# Lipopolysaccharide-responsive and beige-like anchor protein (LRBA), Bos taurus

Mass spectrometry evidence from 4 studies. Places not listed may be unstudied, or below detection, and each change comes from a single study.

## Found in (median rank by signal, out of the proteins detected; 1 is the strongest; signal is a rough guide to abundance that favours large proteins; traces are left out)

kidney | rank 240 of 5200 (1 study)
anterior pituitary | rank 700 of 3800 (1 study)
arcuate nucleus | rank 910 of 4300 (1 study)
submandibular gland | rank 1100 of 3100 (1 study)